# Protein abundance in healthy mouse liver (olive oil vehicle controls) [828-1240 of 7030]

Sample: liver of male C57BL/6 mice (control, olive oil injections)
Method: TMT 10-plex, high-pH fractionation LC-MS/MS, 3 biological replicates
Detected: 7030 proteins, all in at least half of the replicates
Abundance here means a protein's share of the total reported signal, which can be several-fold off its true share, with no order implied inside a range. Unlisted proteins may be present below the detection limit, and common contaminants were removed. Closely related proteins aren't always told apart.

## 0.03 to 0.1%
Ankfy1 (Rabankyrin-5) [Q810B6]
Arpc1b (Actin-related protein 2/3 complex subunit 1B) [Q9WV32]
Calu (Calumenin) [O35887]
Capn2 (Calpain-2 catalytic subunit) [O08529]
Cyp2d26 (Cytochrome P450 2D26) [Q8CIM7]
Dhfr (Dihydrofolate reductase) [P00375]
Dhrs1 (Dehydrogenase/reductase SDR family member 1) [Q99L04]
Eif4b (Eukaryotic translation initiation factor 4B) [Q8BGD9]
Eps15 (Epidermal growth factor receptor substrate 15) [P42567]
Gm4952 (Glycine N-acyltransferase-like protein) [Q5FW57]
Hectd1 (E3 ubiquitin-protein ligase HECTD1) [Q69ZR2]
Hnrnpl (Heterogeneous nuclear ribonucleoprotein L) [Q8R081]
Lasp1 (LIM and SH3 domain protein 1) [Q61792]
Myo1e (Unconventional myosin-Ie) [E9Q634]
Naga (Alpha-N-acetylgalactosaminidase) [Q9QWR8]
Nfs1 (Cysteine desulfurase) [Q9Z1J3]
Parp9 (Protein mono-ADP-ribosyltransferase PARP9) [Q8CAS9]
Psme4 (Proteasome activator complex subunit 4) [Q5SSW2]
Rabggta (Geranylgeranyl transferase type-2 subunit alpha) [Q9JHK4]
Rbp1 (Retinol-binding protein 1) [Q00915]
Rps18 (Small ribosomal subunit protein uS13) [P62270]
Sec61a1 (Protein transport protein Sec61 subunit alpha isoform 1) [P61620]
Upb1 (Beta-ureidopropionase) [Q8VC97]

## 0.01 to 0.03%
Aacs (Acetoacetyl-CoA synthetase) [Q9D2R0]
Abca1 (Phospholipid-transporting ATPase ABCA1) [P41233]
Abcc3 (ATP-binding cassette sub-family C member 3) [B2RX12]
Abcf1 (ATP-binding cassette sub-family F member 1) [Q6P542]
Acaa1a (3-ketoacyl-CoA thiolase A, peroxisomal) [Q921H8]
Acbd5 (Acyl-CoA-binding domain-containing protein 5) [Q5XG73]
Acin1 (Apoptotic chromatin condensation inducer in the nucleus) [Q9JIX8]
Acnat1 (Acyl-coenzyme A amino acid N-acyltransferase 1) [A2AKK5]
Acp6 (Lysophosphatidic acid phosphatase type 6) [Q8BP40]
Acsf3 (Malonate--CoA ligase ACSF3, mitochondrial) [Q3URE1]
Acsl4 (Long-chain-fatty-acid--CoA ligase 4) [Q9QUJ7]
Acss3 (Acyl-CoA synthetase short-chain family member 3, mitochondrial) [Q14DH7]
Actr2 (Actin-related protein 2) [P61161]
Acy1 (Aminoacylase-1) [Q99JW2]
Adsl (Adenylosuccinate lyase) [P54822]
Adss1 (Adenylosuccinate synthetase isozyme 1) [P28650]
Ago2 (Protein argonaute-2) [Q8CJG0]
Aldh16a1 (Aldehyde dehydrogenase family 16 member A1) [Q571I9]
Aldoa (Fructose-bisphosphate aldolase A) [P05064]
Als2 (Alsin) [Q920R0]
Amdhd1 (Probable imidazolonepropionase) [Q9DBA8]
Amy2a5 (Pancreatic alpha-amylase 2a5) [P00688]
Ap2b1 (AP-2 complex subunit beta) [Q9DBG3]
Ap3b1 (AP-3 complex subunit beta-1) [Q9Z1T1]
Apmap (Adipocyte plasma membrane-associated protein) [Q9D7N9]
Apool (MICOS complex subunit Mic27) [Q78IK4]
Arfgef1 (Brefeldin A-inhibited guanine nucleotide-exchange protein 1) [G3X9K3]
Arhgdia (Rho GDP-dissociation inhibitor 1) [Q99PT1]
Arhgef12 (Rho guanine nucleotide exchange factor 12) [Q8R4H2]
As3mt (Arsenite methyltransferase) [Q91WU5]
Ascc3 (Activating signal cointegrator 1 complex subunit 3) [E9PZJ8]
Aspdh (Aspartate dehydrogenase domain-containing protein) [Q9DCQ2]
Atg7 (Ubiquitin-like modifier-activating enzyme ATG7) [Q9D906]
Atp13a1 (Endoplasmic reticulum transmembrane helix translocase) [Q9EPE9]
Atp1b1 (Sodium/potassium-transporting ATPase subunit beta-1) [P14094]
Atp5mc1/Atp5mc3/Atp5mc2 (ATP synthase F(0) complex subunit C1, mitochondrial) [Q9CR84]
Atp6v1b2 (V-type proton ATPase subunit B, brain isoform) [P62814]
Atp6v1c1 (V-type proton ATPase subunit C 1) [Q9Z1G3]
Atp6v1h (V-type proton ATPase subunit H) [Q8BVE3]
Baat (Bile acid-CoA:amino acid N-acyltransferase) [Q91X34]
Bag3 (BAG family molecular chaperone regulator 3) [Q9JLV1]
Bbox1 (Gamma-butyrobetaine dioxygenase) [Q924Y0]
Bcap31 (B-cell receptor-associated protein 31) [Q61335]
Blmh (Bleomycin hydrolase) [Q8R016]
C1qbp (Complement component 1 Q subcomponent-binding protein, mitochondrial) [O35658]
Cab39 (Calcium-binding protein 39) [Q06138]
Cacybp (Calcyclin-binding protein) [Q9CXW3]
Capza2 (F-actin-capping protein subunit alpha-2) [P47754]
Casp8 (Caspase-8) [O89110]
Cast (Calpastatin) [P51125]
Ccar1 (Cell division cycle and apoptosis regulator protein 1) [Q8CH18]
Ccar2 (Cell cycle and apoptosis regulator protein 2) [Q8VDP4]
Ccdc22 (Coiled-coil domain-containing protein 22) [Q9JIG7]
Ccdc47 (PAT complex subunit CCDC47) [Q9D024]
Cdc5l (Cell division cycle 5-like protein) [Q6A068]
Cenpv (Centromere protein V) [Q9CXS4]
Ces1e (Carboxylesterase 1E) [Q64176]
Ces3b (Carboxylesterase 3B) [Q8VCU1]
Cfb (Complement factor B) [P04186]
Cgnl1 (Cingulin-like protein 1) [Q6AW69]
Chchd3 (MICOS complex subunit Mic19) [Q9CRB9]
Chd4 (Chromodomain-helicase-DNA-binding protein 4) [Q6PDQ2]
Cisd1 (CDGSH iron-sulfur domain-containing protein 1) [Q91WS0]
Clic4 (Chloride intracellular channel protein 4) [Q9QYB1]
Cltb (Clathrin light chain B) [Q6IRU5]
Cmpk1 (UMP-CMP kinase) [Q9DBP5]
Cnn3 (Calponin-3) [Q9DAW9]
Coasy (Bifunctional coenzyme A synthase) [Q9DBL7]
Cobll1 (Cordon-bleu protein-like 1) [Q3UMF0]
Col6a2 (Collagen alpha-2(VI) chain) [Q02788]
Col6a5 (Collagen alpha-5(VI) chain) [A6H584]
Cope (Coatomer subunit epsilon) [O89079]
Copg2 (Coatomer subunit gamma-2) [Q9QXK3]
Cops4 (COP9 signalosome complex subunit 4) [O88544]
Coq9 (Ubiquinone biosynthesis protein COQ9, mitochondrial) [Q8K1Z0]
Coro1c (Coronin-1C) [Q9WUM4]
Cotl1 (Coactosin-like protein) [Q9CQI6]
Cox5b (Cytochrome c oxidase subunit 5B, mitochondrial) [P19536]
Cox6c (Cytochrome c oxidase subunit 6C) [Q9CPQ1]
Cpne3 (Copine-3) [Q8BT60]
Creld2 (Protein disulfide isomerase Creld2) [Q9CYA0]
Ctnnb1 (Catenin beta-1) [Q02248]
Ctnnd1 (Catenin delta-1) [P30999]
Ctsc (Dipeptidyl peptidase 1) [P97821]
Ctsf (Cathepsin F) [Q9R013]
Cul2 (Cullin-2) [Q9D4H8]
Cul3 (Cullin-3) [Q9JLV5]
Cul5 (Cullin-5) [Q9D5V5]
Cyfip1 (Cytoplasmic FMR1-interacting protein 1) [Q7TMB8]
Cyp2c54 (Cytochrome P450 2C54) [Q6XVG2]
Cyp4f14 (Leukotriene-B4 omega-hydroxylase 3) [Q9EP75]
Cyp4v2 (Cytochrome P450 4V2) [Q9DBW0]
Cyp51a1 (Lanosterol 14-alpha demethylase) [Q8K0C4]
Cyp8b1 (7-alpha-hydroxycholest-4-en-3-one 12-alpha-hydroxylase) [O88962]
Daam1 (Disheveled-associated activator of morphogenesis 1) [Q8BPM0]
Dbi (Acyl-CoA-binding protein) [P31786]
Dctn1 (Dynactin subunit 1) [O08788]
Ddc (Aromatic-L-amino-acid decarboxylase) [O88533]
Ddost (Dolichyl-diphosphooligosaccharide--protein glycosyltransferase 48 kDa subunit) [O54734]
Ddt (D-dopachrome decarboxylase) [O35215]
Ddx17 (Probable ATP-dependent RNA helicase DDX17) [Q501J6]
Ddx19a (ATP-dependent RNA helicase DDX19A) [Q61655]
Ddx21 (Nucleolar RNA helicase 2) [Q9JIK5]
Des (Desmin) [P31001]
Dglucy (D-glutamate cyclase, mitochondrial) [Q8BH86]
Dhx29 (ATP-dependent RNA helicase DHX29) [Q6PGC1]
Dlst (Dihydrolipoyllysine-residue succinyltransferase component of 2-oxoglutarate dehydrogenase complex, mitochondrial) [Q9D2G2]
Dnaja1 (DnaJ homolog subfamily A member 1) [P63037]
Dnajb11 (DnaJ homolog subfamily B member 11) [Q99KV1]
Dnajc11 (DnaJ homolog subfamily C member 11) [Q5U458]
Dnajc7 (DnaJ homolog subfamily C member 7) [Q9QYI3]
Dnpep (Aspartyl aminopeptidase) [Q9Z2W0]
Dsg2 (Desmoglein-2) [O55111]
Ece1 (Endothelin-converting enzyme 1) [Q4PZA2]
Edf1 (Endothelial differentiation-related factor 1) [Q9JMG1]
Eef1b (Elongation factor 1-beta) [O70251]
Eefsec (Selenocysteine-specific elongation factor) [Q9JHW4]
Efhd2 (EF-hand domain-containing protein D2) [Q9D8Y0]
Efl1 (Elongation factor-like GTPase 1) [Q8C0D5]
Ehd1 (EH domain-containing protein 1) [Q9WVK4]
Ehd3 (EH domain-containing protein 3) [Q9QXY6]
Eif2a (Eukaryotic translation initiation factor 2A) [Q8BJW6]
Eif3g (Eukaryotic translation initiation factor 3 subunit G) [Q9Z1D1]
Eif3h (Eukaryotic translation initiation factor 3 subunit H) [Q91WK2]
Eif3i (Eukaryotic translation initiation factor 3 subunit I) [Q9QZD9]
Eif3j1/Eif3j2 (Eukaryotic translation initiation factor 3 subunit J-A) [Q3UGC7]
Eif4a3 (Eukaryotic initiation factor 4A-III) [Q91VC3]
Eif4g2 (Eukaryotic translation initiation factor 4 gamma 2) [Q62448]
Eif5 (Eukaryotic translation initiation factor 5) [P59325]
Eif5a (Eukaryotic translation initiation factor 5A-1) [P63242]
Elavl1 (ELAV-like protein 1) [P70372]
Elob (Elongin-B) [P62869]
Enpep (Glutamyl aminopeptidase) [P16406]
Erlin2 (Erlin-2) [Q8BFZ9]
Esyt1 (Extended synaptotagmin-1) [Q3U7R1]
Ethe1 (Persulfide dioxygenase ETHE1, mitochondrial) [Q9DCM0]
Etnppl (Ethanolamine-phosphate phospho-lyase) [Q8BWU8]
F2 (Prothrombin) [P19221]
Fah (Fumarylacetoacetase) [P35505]
Fahd1 (Oxaloacetate tautomerase FAHD1, mitochondrial) [Q8R0F8]
Farp2 (FERM, ARHGEF and pleckstrin domain-containing protein 2) [Q91VS8]
Farsa (Phenylalanine--tRNA ligase alpha subunit) [Q8C0C7]
Fbl (rRNA 2'-O-methyltransferase fibrillarin) [P35550]
Fbn1 (Fibrillin-1) [Q61554]
Fdx1 (Adrenodoxin, mitochondrial) [P46656]
Fech (Ferrochelatase, mitochondrial) [P22315]
Fga (Fibrinogen alpha chain) [E9PV24]
Fkbp15 (FK506-binding protein 15) [Q6P9Q6]
Fkbp5 (Peptidyl-prolyl cis-trans isomerase FKBP5) [Q64378]
Flad1 (FAD synthase) [Q8R123]
Gak (Cyclin-G-associated kinase) [Q99KY4]
Gale (UDP-glucose 4-epimerase) [Q8R059]
Gatd3 (Glutamine amidotransferase-like class 1 domain-containing protein 3, mitochondrial) [Q9D172]
Gcc2 (GRIP and coiled-coil domain-containing protein 2) [Q8CHG3]
Gclm (Glutamate--cysteine ligase regulatory subunit) [O09172]
Gda (Guanine deaminase) [Q9R111]
Gfer (FAD-linked sulfhydryl oxidase ALR) [P56213]
Gfpt1 (Glutamine--fructose-6-phosphate aminotransferase [isomerizing] 1) [P47856]
Ggcx (Vitamin K-dependent gamma-carboxylase) [Q9QYC7]
Glyctk (Glycerate kinase) [Q8QZY2]
Gmps (GMP synthase [glutamine-hydrolyzing]) [Q3THK7]
Gnas (Guanine nucleotide-binding protein G(s) subunit alpha isoforms short) [P63094]
Gnb1 (Guanine nucleotide-binding protein G(I)/G(S)/G(T) subunit beta-1) [P62874]
Golga3 (Golgin subfamily A member 3) [P55937]
Golga4 (Golgin subfamily A member 4) [Q91VW5]
Grpel1 (GrpE protein homolog 1, mitochondrial) [Q99LP6]
Gspt1/Gspt2 (Eukaryotic peptide chain release factor GTP-binding subunit ERF3A) [Q8R050]
Gsr (Glutathione reductase, mitochondrial) [P47791]
Gsta4 (Glutathione S-transferase A4) [P24472]
Gstt2 (Glutathione S-transferase theta-2) [Q61133]
Gtf2i (General transcription factor II-I) [Q9ESZ8]
Gusb (Beta-glucuronidase) [P12265]
Hars2 (Histidine--tRNA ligase, mitochondrial) [Q99KK9]
Hbb-b1/Hbb-b2 (Hemoglobin subunit beta-1) [P02088]
Hbs1l (HBS1-like protein) [Q69ZS7]
Hint2 (Adenosine 5'-monophosphoramidase HINT2) [Q9D0S9]
Hm13 (Signal peptide peptidase) [Q9D8V0]
Hnrnpc (Heterogeneous nuclear ribonucleoproteins C1/C2) [Q9Z204]
Hnrnpk (Heterogeneous nuclear ribonucleoprotein K) [P61979]
Hnrnpll (Heterogeneous nuclear ribonucleoprotein L-like) [Q921F4]
Hnrnpul2 (Heterogeneous nuclear ribonucleoprotein U-like protein 2) [Q00PI9]
Hsd17b13 (17-beta-hydroxysteroid dehydrogenase 13) [Q8VCR2]
Iah1 (Isoamyl acetate-hydrolyzing esterase 1 homolog) [Q9DB29]
Ido2 (Indoleamine 2,3-dioxygenase 2) [Q8R0V5]
Ifih1 (Interferon-induced helicase C domain-containing protein 1) [Q8R5F7]
Ighm (Immunoglobulin heavy constant mu) [P01872]
Ilk (Scaffold protein ILK) [O55222]
Ipo7 (Importin-7) [Q9EPL8]
Itgb1 (Integrin beta-1) [P09055]
Itih2 (Inter-alpha-trypsin inhibitor heavy chain H2) [Q61703]
Itsn1 (Intersectin-1) [Q9Z0R4]
Iyd (Iodotyrosine deiodinase 1) [Q9DCX8]
Jup (Junction plakoglobin) [Q02257]
Klc4 (Kinesin light chain 4) [Q9DBS5]
Ktn1 (Kinectin) [Q61595]
Kyat1 (Kynurenine--oxoglutarate transaminase 1) [Q8BTY1]
L2hgdh (L-2-hydroxyglutarate dehydrogenase, mitochondrial) [Q91YP0]
Lamb2 (Laminin subunit beta-2) [Q61292]
Lamc1 (Laminin subunit gamma-1) [P02468]
Larp1 (La-related protein 1) [Q6ZQ58]
Lhpp (Phospholysine phosphohistidine inorganic pyrophosphate phosphatase) [Q9D7I5]
Lmnb2 (Lamin-B2) [P21619]
Lrba (Lipopolysaccharide-responsive and beige-like anchor protein) [Q9ESE1]
Lrrc47 (Leucine-rich repeat-containing protein 47) [Q505F5]
Man2b1 (Lysosomal alpha-mannosidase) [O09159]
Map4 (Microtubule-associated protein 4) [P27546]
Matr3 (Matrin-3) [Q8K310]
Mettl26 (Methyltransferase-like 26) [Q9DCS2]
Mfn1 (Mitofusin-1) [Q811U4]
Mix23 (Protein MIX23) [Q8R3Q6]
Mogs (Mannosyl-oligosaccharide glucosidase) [Q80UM7]
Mov10 (Putative helicase MOV-10) [P23249]
Mpst (3-mercaptopyruvate sulfurtransferase) [Q99J99]
Mtch2 (Mitochondrial carrier homolog 2) [Q791V5]
Mtor (Serine/threonine-protein kinase mTOR) [Q9JLN9]
Mtrex (Exosome RNA helicase MTR4) [Q9CZU3]
Mug2 (Murinoglobulin-2) [P28666]
Myo1d (Unconventional myosin-Id) [Q5SYD0]
Nadk2 (NAD kinase 2, mitochondrial) [Q8C5H8]
Nasp (Nuclear autoantigenic sperm protein) [Q99MD9]
Nat8f1 (N-acetyltransferase 8F1) [Q9JIZ0]
Naxd (ATP-dependent (S)-NAD(P)H-hydrate dehydratase) [Q9CZ42]
Ndufa11 (NADH dehydrogenase [ubiquinone] 1 alpha subcomplex subunit 11) [Q9D8B4]
Ndufa13 (NADH dehydrogenase [ubiquinone] 1 alpha subcomplex subunit 13) [Q9ERS2]
Ndufs3 (NADH dehydrogenase [ubiquinone] iron-sulfur protein 3, mitochondrial) [Q9DCT2]
Nipsnap1 (Protein NipSnap homolog 1) [O55125]
Nln (Neurolysin, mitochondrial) [Q91YP2]
Nme1 (Nucleoside diphosphate kinase A) [P15532]
Nmi (N-myc-interactor) [O35309]
Nop56 (Nucleolar protein 56) [Q9D6Z1]
Nop58 (Nucleolar protein 58) [Q6DFW4]
Npm1 (Nucleophosmin) [Q61937]
Nqo2 (Ribosyldihydronicotinamide dehydrogenase [quinone]) [Q9JI75]
Nsdhl (Sterol-4-alpha-carboxylate 3-dehydrogenase, decarboxylating) [Q9R1J0]
Nsf (Vesicle-fusing ATPase) [P46460]
Nsfl1c (NSFL1 cofactor p47) [Q9CZ44]
Nsun2 (RNA cytosine C(5)-methyltransferase NSUN2) [Q1HFZ0]
Nudc (Nuclear migration protein nudC) [O35685]
Nup93 (Nuclear pore complex protein Nup93) [Q8BJ71]
Osbp (Oxysterol-binding protein 1) [Q3B7Z2]
Osbpl8 (Oxysterol-binding protein-related protein 8) [B9EJ86]
Pafah1b1 (Platelet-activating factor acetylhydrolase IB subunit beta) [P63005]
Pcbp1 (Poly(rC)-binding protein 1) [P60335]
Pcyox1 (Prenylcysteine oxidase 1) [Q9CQF9]
Pdlim5 (PDZ and LIM domain protein 5) [Q8CI51]
Pds5a (Sister chromatid cohesion protein PDS5 homolog A) [Q6A026]
Pds5b (Sister chromatid cohesion protein PDS5 homolog B) [Q4VA53]
Pdxdc1 (Pyridoxal-dependent decarboxylase domain-containing protein 1) [Q99K01]
Pdxk (Pyridoxal kinase) [Q8K183]
Pdzk1 (Na(+)/H(+) exchange regulatory cofactor NHE-RF3) [Q9JIL4]
Pebp1 (Phosphatidylethanolamine-binding protein 1) [P70296]
Pex1 (Peroxisomal ATPase PEX1) [Q5BL07]
Pex14 (Peroxisomal membrane protein PEX14) [Q9R0A0]
Pex19 (Peroxisomal biogenesis factor 19) [Q8VCI5]
Pfkl (ATP-dependent 6-phosphofructokinase, liver type) [P12382]
Pfkm (ATP-dependent 6-phosphofructokinase, muscle type) [P47857]
Pfn1 (Profilin-1) [P62962]
Pgls (6-phosphogluconolactonase) [Q9CQ60]
Phkb (Phosphorylase b kinase regulatory subunit beta) [Q7TSH2]
Picalm (Phosphatidylinositol-binding clathrin assembly protein) [Q7M6Y3]
Pigr (Polymeric immunoglobulin receptor) [O70570]
Pitpna (Phosphatidylinositol transfer protein alpha isoform) [P53810]
Pitpnb (Phosphatidylinositol transfer protein beta isoform) [P53811]
Plaa (Phospholipase A-2-activating protein) [P27612]
Plbd1 (Phospholipase B-like 1) [Q8VCI0]
Plin2 (Perilipin-2) [P43883]
Plin3 (Perilipin-3) [Q9DBG5]
Pmm2 (Phosphomannomutase 2) [Q9Z2M7]
Pon3 (Serum paraoxonase/lactonase 3) [Q62087]
Ppip5k2 (Inositol hexakisphosphate and diphosphoinositol-pentakisphosphate kinase 2) [Q6ZQB6]
Ppl (Periplakin) [Q9R269]
Ppp1ca (Serine/threonine-protein phosphatase PP1-alpha catalytic subunit) [P62137]
Ppp1r21 (Protein phosphatase 1 regulatory subunit 21) [Q3TDD9]
Ppp2r2a (Serine/threonine-protein phosphatase 2A 55 kDa regulatory subunit B alpha isoform) [Q6P1F6]
Prps1 (Ribose-phosphate pyrophosphokinase 1) [Q9D7G0]
Prxl2a (Peroxiredoxin-like 2A) [Q9CYH2]
Psma5 (Proteasome subunit alpha type-5) [Q9Z2U1]
Psma7 (Proteasome subunit alpha type-7) [Q9Z2U0]
Psmb1 (Proteasome subunit beta type-1) [O09061]
Psmb3 (Proteasome subunit beta type-3) [Q9R1P1]
Psmb5 (Proteasome subunit beta type-5) [O55234]
Psmc6 (26S proteasome regulatory subunit 10B) [P62334]
Psmd14 (26S proteasome non-ATPase regulatory subunit 14) [O35593]
Psmd5 (26S proteasome non-ATPase regulatory subunit 5) [Q8BJY1]
Psme2 (Proteasome activator complex subunit 2) [P97372]
Pter (N-acetyltaurine hydrolase) [Q60866]
Ptk2 (Focal adhesion kinase 1) [P34152]
Ptpn6 (Tyrosine-protein phosphatase non-receptor type 6) [P29351]
Ptprd (Receptor-type tyrosine-protein phosphatase delta) [Q64487]
Pura (Transcriptional activator protein Pur-alpha) [P42669]
Qprt (Nicotinate-nucleotide pyrophosphorylase [carboxylating]) [Q91X91]
Rab1a (Ras-related protein Rab-1A) [P62821]
Rab2a/Rab2b (Ras-related protein Rab-2A) [P53994]
Rbm25 (RNA-binding protein 25) [B2RY56]
Rbmxl1 (RNA binding motif protein, X-linked-like-1) [Q91VM5]
Rhoa (Transforming protein RhoA) [Q9QUI0]
Rock2 (Rho-associated protein kinase 2) [P70336]
Rpl10/Rpl10l (Large ribosomal subunit protein uL16) [Q6ZWV3]
Rpl10a (Large ribosomal subunit protein uL1) [P53026]
Rpl13a (Large ribosomal subunit protein uL13) [P19253]
Rpl15 (Large ribosomal subunit protein eL15) [Q9CZM2]
Rpl17 (Large ribosomal subunit protein uL22) [Q9CPR4]
Rpl18a (Large ribosomal subunit protein eL20) [P62717]
Rpl19 (Large ribosomal subunit protein eL19) [P84099]
Rpl22 (Large ribosomal subunit protein eL22) [P67984]
Rpl23a (Large ribosomal subunit protein uL23) [P62751]
Rpl7a (Large ribosomal subunit protein eL8) [P12970]
Rps10 (Small ribosomal subunit protein eS10) [P63325]
Rps13 (Small ribosomal subunit protein uS15) [P62301]
Rps17 (Small ribosomal subunit protein eS17) [P63276]
Rps21 (Small ribosomal subunit protein eS21) [Q9CQR2]
Rps24 (Small ribosomal subunit protein eS24) [P62849]
Rps27a/Ubb/Ubc (Ubiquitin-ribosomal protein eS31 fusion protein) [P62983]
RTRAF (RNA transcription, translation and transport factor protein) [Q9CQE8]
Ruvbl1 (RuvB-like 1) [P60122]
Ruvbl2 (RuvB-like 2) [Q9WTM5]
Sar1b (Small COPII coat GTPase SAR1B) [Q9CQC9]
Sart3 (Spliceosome associated factor 3, U4/U6 recycling protein) [Q9JLI8]
Scarb2 (Lysosome membrane protein 2) [O35114]
Scfd1 (Sec1 family domain-containing protein 1) [Q8BRF7]
Scrn3 (Secernin-3) [Q3TMH2]
Sds (L-serine dehydratase/L-threonine deaminase) [Q8VBT2]
Sec13 (Protein SEC13 homolog) [Q9D1M0]
Selenoo (Protein adenylyltransferase SelO, mitochondrial) [Q9DBC0]
Sephs2 (Selenide, water dikinase 2) [P97364]
Serbp1 (SERPINE1 mRNA-binding protein 1) [Q9CY58]
Serpina1a (Alpha-1-antitrypsin 1-1) [P07758]
Serpina1e (Alpha-1-antitrypsin 1-5) [Q00898]
Sf3a1 (Splicing factor 3A subunit 1) [Q8K4Z5]
Sfxn2 (Sideroflexin-2) [Q925N2]
Sgpl1 (Sphingosine-1-phosphate lyase 1) [Q8R0X7]
Slc25a1 (Tricarboxylate transport protein, mitochondrial) [Q8JZU2]
Slc25a11 (Mitochondrial 2-oxoglutarate/malate carrier protein) [Q9CR62]
Slc25a12 (Electrogenic aspartate/glutamate antiporter SLC25A12, mitochondrial) [Q8BH59]
Slc25a22 (Mitochondrial glutamate carrier 1) [Q9D6M3]
Slc27a4 (Long-chain fatty acid transport protein 4) [Q91VE0]
Smarca5 (SWI/SNF-related matrix-associated actin-dependent regulator of chromatin subfamily A member 5) [Q91ZW3]
Snx1 (Sorting nexin-1) [Q9WV80]
Son (Protein SON) [Q9QX47]
Sorbs2 (Sorbin and SH3 domain-containing protein 2) [Q3UTJ2]
Spcs2 (Signal peptidase complex subunit 2) [Q9CYN2]
Srrt (Serrate RNA effector molecule homolog) [Q99MR6]
Stab2 (Stabilin-2) [Q8R4U0]
Stat1 (Signal transducer and activator of transcription 1) [P42225]
Stat3 (Signal transducer and activator of transcription 3) [P42227]
Stat5b (Signal transducer and activator of transcription 5B) [P42232]
Stau1 (Double-stranded RNA-binding protein Staufen homolog 1) [Q9Z108]
Stbd1 (Starch-binding domain-containing protein 1) [Q8C7E7]
Strap (Serine-threonine kinase receptor-associated protein) [Q9Z1Z2]
Stt3b (Dolichyl-diphosphooligosaccharide--protein glycosyltransferase subunit STT3B) [Q3TDQ1]
Suclg1 (Succinate--CoA ligase [ADP/GDP-forming] subunit alpha, mitochondrial) [Q9WUM5]
Sugt1 (Protein SGT1 homolog) [Q9CX34]
Suox (Sulfite oxidase, mitochondrial) [Q8R086]
Supt16h (FACT complex subunit SPT16) [Q920B9]
Supt5h (Transcription elongation factor SPT5) [O55201]
Syne2 (Nesprin-2) [Q6ZWQ0]
Taok3 (Serine/threonine-protein kinase TAO3) [Q8BYC6]
Tardbp (TAR DNA-binding protein 43) [Q921F2]
Tat (Tyrosine aminotransferase) [Q8QZR1]
Tbc1d8b (TBC1 domain family member 8B) [A3KGB4]
Tbl2 (Transducin beta-like protein 2) [Q9R099]
Tfrc (Transferrin receptor protein 1) [Q62351]
Them4 (Acyl-coenzyme A thioesterase THEM4) [Q3UUI3]
Thop1 (Thimet oligopeptidase) [Q8C1A5]
Timm44 (Mitochondrial import inner membrane translocase subunit TIM44) [O35857]
Timm50 (Mitochondrial import inner membrane translocase subunit TIM50) [Q9D880]
Tjp1 (Tight junction protein 1) [P39447]
Tjp2 (Tight junction protein 2) [Q9Z0U1]
Tmed2 (Transmembrane emp24 domain-containing protein 2) [Q9R0Q3]
Tmed9 (Transmembrane emp24 domain-containing protein 9) [Q99KF1]
Tmem97 (Sigma intracellular receptor 2) [Q8VD00]
Tomm40 (Mitochondrial import receptor subunit TOM40 homolog) [Q9QYA2]
Tpm2 (Tropomyosin beta chain) [P58774]
Tpmt (Thiopurine S-methyltransferase) [O55060]
Trim28 (Transcription intermediary factor 1-beta) [Q62318]
Tsn (Translin) [Q62348]
Uba6 (Ubiquitin-like modifier-activating enzyme 6) [Q8C7R4]
Ube2v2 (Ubiquitin-conjugating enzyme E2 variant 2) [Q9D2M8]
Ube3a (Ubiquitin-protein ligase E3A) [O08759]
Ugdh (UDP-glucose 6-dehydrogenase) [O70475]
Uqcrc1 (Cytochrome b-c1 complex subunit 1, mitochondrial) [Q9CZ13]
Usp7 (Ubiquitin carboxyl-terminal hydrolase 7) [Q6A4J8]
Vapa (Vesicle-associated membrane protein-associated protein A) [Q9WV55]
Vwa5a (von Willebrand factor A domain-containing protein 5A) [Q99KC8]
Xpnpep1 (Xaa-Pro aminopeptidase 1) [Q6P1B1]
Xpo1 (Exportin-1) [Q6P5F9]
Xpo7 (Exportin-7) [Q9EPK7]
Ywhag (14-3-3 protein gamma) [P61982]
Ywhaq (14-3-3 protein theta) [P68254]
Zzef1 (Zinc finger ZZ-type and EF-hand domain-containing protein 1) [Q5SSH7]